## PE 16:0_22:1

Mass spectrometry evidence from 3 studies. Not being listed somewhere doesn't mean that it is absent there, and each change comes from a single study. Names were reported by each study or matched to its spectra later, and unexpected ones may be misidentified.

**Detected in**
MCF-7 cells (Homo sapiens)	1 study
T-47D cells (Homo sapiens)	1 study
A549 cells (Homo sapiens)	1 study
bone marrow-derived macrophages (Mus musculus)	1 study

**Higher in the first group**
doxycycline vs no doxycycline, full-length NRF2 construct [human A549 lung cancer cells with doxycycline-inducible NRF2 shRNA and rescue construct]: 1.8-fold (n=4)
TLR2 ligand (48 h) vs untreated [bone marrow-derived macrophages from male C57BL/6J mice]: quantified only in TLR2 (n=4)
TLR9 ligand (48 h) vs untreated [bone marrow-derived macrophages from male C57BL/6J mice]: quantified only in TLR9 (n=4)
TLR2 ligand (24 h) vs untreated [bone marrow-derived macrophages differentiated in culture from C57BL/6J mice]: 1.5-fold (n=4)
TLR7 ligand (24 h) vs untreated [bone marrow-derived macrophages differentiated in culture from C57BL/6J mice]: 1.8-fold (n=4)
TLR9 ligand (24 h) vs untreated [bone marrow-derived macrophages differentiated in culture from C57BL/6J mice]: 1.9-fold (n=4)
TLR2 ligand (48 h) vs untreated [bone marrow-derived macrophages differentiated in culture from C57BL/6J mice]: 2.6-fold (n=4); this study has 2 more such comparisons
TLR2 ligand (48 h) vs untreated [bone marrow-derived macrophages from C57BL/6J mice]: 1.7-fold (n=4)
TLR4 ligand (48 h) vs untreated [bone marrow-derived macrophages from C57BL/6J mice]: 1.7-fold (n=4)
TLR7 ligand (48 h) vs untreated [bone marrow-derived macrophages from C57BL/6J mice]: 2-fold (n=4)
TLR9 ligand (48 h) vs untreated [bone marrow-derived macrophages from C57BL/6J mice]: 1.5-fold (n=4)
TLR4 ligand vs untreated, in IFNAR knockout cells [bone marrow-derived macrophages from C57BL/6J mice, IFNAR knockout]: 1.6-fold (n=4)